NAXD, ATP-dependent (S)-NAD(P)H-hydrate dehydratase, Gallus gallus

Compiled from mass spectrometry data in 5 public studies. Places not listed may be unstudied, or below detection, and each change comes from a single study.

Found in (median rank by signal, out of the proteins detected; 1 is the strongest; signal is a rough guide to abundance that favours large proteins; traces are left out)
  bursa of Fabricius (Gallus gallus with Reticuloendotheliosis virus)  #1100 of 5600 (1 study)
  brain  #1500 of 6300 (1 study)
  liver  #1400 of 5300 (1 study)
  chondrogenic micromass culture  #3500 of 5900 (1 study)

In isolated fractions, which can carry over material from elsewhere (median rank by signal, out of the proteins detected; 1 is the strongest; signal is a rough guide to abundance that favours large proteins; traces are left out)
  DT40 cells, chromatin  #1100 of 5700 (1 study)

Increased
  chondrogenic micromass cultures from chicken embryonic limb bud chondroprogenitor cells | day 15 vs day 1 of chondrogenic culture | 1.9-fold (n=3)
  chondrogenic micromass cultures from chicken embryonic limb bud chondroprogenitor cells | day 6 vs day 1 of chondrogenic culture | 2.4-fold (n=3)